LOC103641883 – Elongation factor G, chloroplastic in Zea mays

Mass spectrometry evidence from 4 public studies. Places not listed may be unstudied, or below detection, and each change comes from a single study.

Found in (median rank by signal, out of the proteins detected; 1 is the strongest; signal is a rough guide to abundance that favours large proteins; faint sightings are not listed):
leaf  #940 of 1500 (3 studies, 640 to 1100)

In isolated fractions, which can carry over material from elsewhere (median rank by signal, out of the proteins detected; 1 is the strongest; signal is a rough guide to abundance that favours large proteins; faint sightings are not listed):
leaf, depleted of abundant proteins  #220 of 2100 (1 study)

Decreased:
leaves of popcorn inbred line L80 (low nitrogen use efficiency) at V6 stage | low nitrogen (10% N) vs high nitrogen (100% N) | 1.5× (n=3)
RuBisCO-depleted leaf extracts of maize inbred B73 | drought (10 days) vs well-watered, in inbred B73 | 2.6× (n=3)
leaves of popcorn maize seedlings of the osmotic-sensitive inbred line 1877-3 | PEG osmotic stress vs control in sensitive line | 3.5× (n=3)